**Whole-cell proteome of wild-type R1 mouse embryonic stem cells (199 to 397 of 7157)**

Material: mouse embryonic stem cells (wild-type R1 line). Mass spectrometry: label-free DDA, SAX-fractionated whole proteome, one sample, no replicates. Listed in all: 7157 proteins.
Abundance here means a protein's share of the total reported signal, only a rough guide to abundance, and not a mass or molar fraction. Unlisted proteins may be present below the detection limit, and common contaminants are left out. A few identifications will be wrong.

| symbol | accession | amount (%) |
| --- | --- | --- |
| Hnrnpab | Q99020 | 0.1 |
| Chd4 | Q6PDQ2 | 0.1 |
| Nop56 | Q9D6Z1 | 0.1 |
| Mdn1 | A2ANY6 | 0.1 |
| Rpl38 | Q9JJI8 | 0.1 |
| Smarca5 | Q91ZW3 | 0.1 |
| Rps11 | P62281 | 0.1 |
| Pebp1 | P70296 | 0.1 |
| Rpl9 | P51410 | 0.1 |
| Iars1 | Q8BU30 | 0.1 |
| Sptbn1 | Q62261 | 0.1 |
| Rpl13 | P47963 | 0.1 |
| Dhx15 | O35286 | 0.1 |
| Psma7 | Q9Z2U0 | 0.099 |
| Rpl27a | P14115 | 0.099 |
| Ranbp1 | P34022 | 0.099 |
| L1td1 | Q587J6 | 0.099 |
| Cad | B2RQC6 | 0.099 |
| Rcc2 | Q8BK67 | 0.098 |
| Rpl8 | P62918 | 0.098 |
| Vim | P20152 | 0.097 |
| Rpl17 | Q9CPR4 | 0.097 |
| Acly | Q91V92 | 0.097 |
| Supt16h | Q920B9 | 0.097 |
| Strap | Q9Z1Z2 | 0.096 |
| Calm3/Calm2/Calm1/… | P0DP28 | 0.096 |
| Akap12 | Q9WTQ5 | 0.096 |
| Shmt2 | Q9CZN7 | 0.095 |
| Shmt1 | P50431 | 0.095 |
| Sf3b1 | Q99NB9 | 0.094 |
| Ppid | Q9CR16 | 0.093 |
| Rpl30 | P62889 | 0.092 |
| Eif4g1 | Q6NZJ6 | 0.091 |
| Nars1 | Q8BP47 | 0.091 |
| Psmd3 | P14685 | 0.09 |
| Tars1 | Q9D0R2 | 0.09 |
| Ftl1 | Q3ULW5 | 0.09 |
| Prmt1 | Q9JIF0 | 0.089 |
| Ptges3 | Q9R0Q7 | 0.089 |
| Rps25 | P62852 | 0.088 |
| Upp1 | P52624 | 0.088 |
| Eef1d | P57776 | 0.088 |
| Igf2bp1 | O88477 | 0.088 |
| Ldhb | P16125 | 0.088 |
| Eftud2 | O08810 | 0.087 |
| Tardbp | Q921F2 | 0.087 |
| Ipo7 | Q9EPL8 | 0.087 |
| Rps18 | P62270 | 0.086 |
| Got2 | P05202 | 0.086 |
| Rpl12 | P35979 | 0.085 |
| Syncrip | Q7TMK9 | 0.085 |
| Ruvbl2 | Q9WTM5 | 0.085 |
| Ncapd2 | Q8K2Z4 | 0.085 |
| Yars1 | Q91WQ3 | 0.085 |
| Gmps | Q3THK7 | 0.085 |
| Got1 | P05201 | 0.084 |
| Pdia4 | P08003 | 0.083 |
| Eif3m | Q99JX4 | 0.083 |
| Eif2s1 | Q6ZWX6 | 0.083 |
| Rrm1 | P07742 | 0.083 |
| Psmd13 | Q9WVJ2 | 0.083 |
| Rps15a | P62245 | 0.083 |
| Lrpprc | Q6PB66 | 0.082 |
| Rpl27 | P61358 | 0.082 |
| Eif3c | Q8R1B4 | 0.082 |
| Rpl14 | Q9CR57 | 0.081 |
| Usp7 | Q6A4J8 | 0.081 |
| Etf1 | Q8BWY3 | 0.081 |
| Vars1 | Q9Z1Q9 | 0.08 |
| Tpr | Q7M739 | 0.08 |
| Rps16 | P14131 | 0.08 |
| Rps10 | P63325 | 0.08 |
| Ckb | Q04447 | 0.08 |
| Rpl10 | Q6ZWV3 | 0.08 |
| Uba2 | Q9Z1F9 | 0.079 |
| Trip12 | G5E870 | 0.079 |
| Nudc | O35685 | 0.079 |
| Rpn1 | Q91YQ5 | 0.079 |
| Hat1 | Q8BY71 | 0.079 |
| Rpl22 | P67984 | 0.078 |
| Psat1 | Q99K85 | 0.078 |
| Psmd11 | Q8BG32 | 0.078 |
| Csnk2a1 | Q60737 | 0.078 |
| Ranbp2 | Q9ERU9 | 0.078 |
| Adh5 | P28474 | 0.078 |
| Nono | Q99K48 | 0.077 |
| Aldh2 | P47738 | 0.077 |
| Nop58 | Q6DFW4 | 0.076 |
| Nap1l4 | Q78ZA7 | 0.076 |
| Rpl11 | Q9CXW4 | 0.076 |
| Ahsa1 | Q8BK64 | 0.076 |
| Slc3a2 | P10852 | 0.075 |
| Hsph1 | Q61699 | 0.075 |
| Rpl23 | P62830 | 0.075 |
| Psmc3 | Q3U8Y7 | 0.075 |
| Mars1 | Q68FL6 | 0.074 |
| Rbm3 | O89086 | 0.074 |
| Sf3b3 | Q921M3 | 0.074 |
| H1-5 | P43276 | 0.074 |
| Eif3d | O70194 | 0.074 |
| Upf1 | Q9EPU0 | 0.074 |
| Taldo1 | Q93092 | 0.074 |
| Slc25a3 | Q8VEM8 | 0.073 |
| Fscn1 | Q61553 | 0.073 |
| Rbbp4 | Q60972 | 0.073 |
| Iqgap1 | Q9JKF1 | 0.073 |
| Dstn | Q9R0P5 | 0.073 |
| Cul4b | A2A432 | 0.073 |
| Psma6 | Q9QUM9 | 0.073 |
| Heatr1 | G3X9B1 | 0.073 |
| Tpt1 | P63028 | 0.072 |
| Rpl31 | P62900 | 0.072 |
| Pfn1 | P62962 | 0.072 |
| Eif3l | Q8QZY1 | 0.071 |
| Apex1 | P28352 | 0.071 |
| Kpna2 | P52293 | 0.071 |
| Srm | Q64674 | 0.071 |
| Ywhag | P61982 | 0.071 |
| Ssrp1 | Q08943 | 0.071 |
| Eif2s2 | Q99L45 | 0.07 |
| Arf1 | P84078 | 0.07 |
| Naa15 | Q80UM3 | 0.07 |
| Pgd | Q9DCD0 | 0.07 |
| Usp5 | P56399 | 0.069 |
| Aco2 | Q99KI0 | 0.069 |
| Hdac1 | O09106 | 0.069 |
| Prdx6 | O08709 | 0.069 |
| Psmd1 | Q3TXS7 | 0.069 |
| Tpm3 | Q58E70 | 0.069 |
| Psmc4 | P54775 | 0.069 |
| Usp9x | P70398 | 0.068 |
| Srsf1 | Q6PDM2 | 0.068 |
| Dnmt1 | Q3UHZ3 | 0.067 |
| Atxn10 | P28658 | 0.067 |
| Hdgf | P51859 | 0.067 |
| Fbl | P35550 | 0.067 |
| Rps17 | P63276 | 0.067 |
| Cbx5 | Q61686 | 0.066 |
| Pcbp2 | B2M1R7 | 0.066 |
| St13 | Q99L47 | 0.066 |
| Actn1 | Q7TPR4 | 0.066 |
| Atp5pd | Q9DCX2 | 0.066 |
| Rps14 | P62264 | 0.065 |
| Glrx3 | Q9CQM9 | 0.065 |
| Dars1 | Q922B2 | 0.065 |
| Eif2s3x | Q9Z0N1 | 0.065 |
| Nat10 | Q8K224 | 0.064 |
| Rsl1d1 | Q8BVY0 | 0.064 |
| Cdk1 | P11440 | 0.064 |
| Trap1 | Q9CQN1 | 0.063 |
| Psmc5 | P62196 | 0.062 |
| Rif1 | Q6PR54 | 0.062 |
| Ilf2 | Q9CXY6 | 0.062 |
| Gsta4 | P24472 | 0.062 |
| Npepps | Q11011 | 0.062 |
| Nutf2 | P61971 | 0.062 |
| Abcf2 | Q99LE6 | 0.062 |
| Prpf19 | Q99KP6 | 0.062 |
| Ppp2cb | P62715 | 0.061 |
| Nup93 | Q8BJ71 | 0.061 |
| Txn | P10639 | 0.061 |
| Rps24 | P62849 | 0.061 |
| Aprt | P08030 | 0.061 |
| Pfas | Q5SUR0 | 0.061 |
| Naca | P70670 | 0.061 |
| Gcn1 | E9PVA8 | 0.061 |
| Btf3 | Q3UJR8 | 0.06 |
| Nup205 | B9EJ54 | 0.06 |
| Ube2n | P61089 | 0.06 |
| Rtcb | Q99LF4 | 0.06 |
| Ola1 | Q9CZ30 | 0.06 |
| Sod1 | P08228 | 0.06 |
| Ddx1 | Q91VR5 | 0.06 |
| Huwe1 | Q7TMY8 | 0.059 |
| Rpl18a | P62717 | 0.059 |
| Eif3f | Q9DCH4 | 0.059 |
| U2af2 | P26369 | 0.059 |
| Smarcc1 | P97496 | 0.058 |
| Ddx18 | Q8K363 | 0.058 |
| Pdcd11 | Q6NS46 | 0.058 |
| Pfkp | Q9WUA3 | 0.058 |
| Rpl32 | P62911 | 0.058 |
| Copa | Q8CIE6 | 0.058 |
| G3bp2 | P97379 | 0.057 |
| Anp32a | O35381 | 0.057 |
| Psmc2 | P46471 | 0.057 |
| Rps20 | P60867 | 0.057 |
| Macf1 | Q9QXZ0 | 0.057 |
| Utp20 | E9QK83 | 0.057 |
| Ctps1 | P70698 | 0.056 |
| Adss2 | P46664 | 0.056 |
| Rps27l | Q6ZWY3 | 0.056 |
| Psmc6 | P62334 | 0.056 |
| Ctbp2 | P56546 | 0.055 |
| Tagln2 | Q9WVA4 | 0.055 |
| Farsb | Q9WUA2 | 0.055 |
| Psmd6 | Q99JI4 | 0.055 |
| Slc25a13 | Q9QXX4 | 0.055 |
| Psmd12 | Q9D8W5 | 0.055 |